INPP1 – Uncharacterized protein, Gallus gallus [A0A3Q2UIP8]

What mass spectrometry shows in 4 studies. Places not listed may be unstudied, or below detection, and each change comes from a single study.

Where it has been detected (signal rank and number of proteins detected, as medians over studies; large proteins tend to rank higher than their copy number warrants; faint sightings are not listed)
brain	rank 1400 of 6300 (1 study)
embryonic fibroblasts	rank 1100 of 2300 (1 study)
bursa of Fabricius (Gallus gallus with Reticuloendotheliosis virus)	rank 2900 of 5600 (1 study)
chondrogenic micromass culture	rank 3500 of 5900 (1 study)

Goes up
chondrogenic micromass cultures from chicken embryonic limb bud chondroprogenitor cells; day 15 vs day 1 of chondrogenic culture: 3.6× (n=3)
chondrogenic micromass cultures from chicken embryonic limb bud chondroprogenitor cells; day 6 vs day 1 of chondrogenic culture: 3.1× (n=3)